## SARS1, Serine--tRNA ligase, cytoplasmic, Macaca mulatta [H9FY84]

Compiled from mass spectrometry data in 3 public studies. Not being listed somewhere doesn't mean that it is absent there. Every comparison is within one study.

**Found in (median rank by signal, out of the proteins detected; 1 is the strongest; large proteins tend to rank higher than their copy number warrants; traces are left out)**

• pancreas | rank 390 of 5300 (1 study)
• cecum | rank 880 of 6500 (1 study)
• aortic arch | rank 770 of 4800 (1 study)
• pituitary gland | rank 970 of 7200 (1 study)
• lung | rank 900 of 6200 (1 study)
• duodenum | rank 920 of 5900 (1 study)
• hippocampus | rank 960 of 5800 (1 study)
• superior temporal gyrus | rank 990 of 6000 (1 study)
• ovary | rank 860 of 4400 (1 study)
• stomach | rank 1100 of 6600 (1 study)
• thymus | rank 1100 of 6800 (1 study)
• skin of back | rank 980 of 5300 (1 study)
• ileocecum | rank 980 of 5300 (1 study)
• hypothalamus | rank 1100 of 6100 (1 study)
• frontal pole | rank 1100 of 6000 (1 study)
• carotid artery | rank 920 of 4500 (1 study)
• adrenal gland | rank 1200 of 7100 (1 study)
• supramarginal gyrus | rank 1100 of 6200 (1 study)
• primary visual cortex | rank 510 of 1200 (1 study)
• fallopian tube | rank 1200 of 6400 (1 study)
• spleen | rank 1200 of 6400 (1 study)
• thyroid gland | rank 1100 of 5000 (1 study)
• dorsolateral prefrontal cortex | rank 520 of 1100 (1 study)
• entorhinal cortex | rank 600 of 1300 (1 study)
• kidney | rank 1300 of 5900 (1 study)
• femoral artery | rank 1200 of 3500 (1 study)
• liver | rank 1500 of 4900 (1 study)
• uterus | rank 1500 of 4800 (1 study)
• facial skin | rank 1300 of 3400 (1 study)
• seminal plasma | rank 950 of 1600 (1 study)
• skeletal muscle | rank 1200 of 2000 (1 study)
• femoral vein | rank 1500 of 3300 (1 study)
• heart | rank 2300 of 3300 (1 study)

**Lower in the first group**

• elderly (23-27 years) vs juvenile (3 years), in ovary of female rhesus macaques: 1.8× (n=4)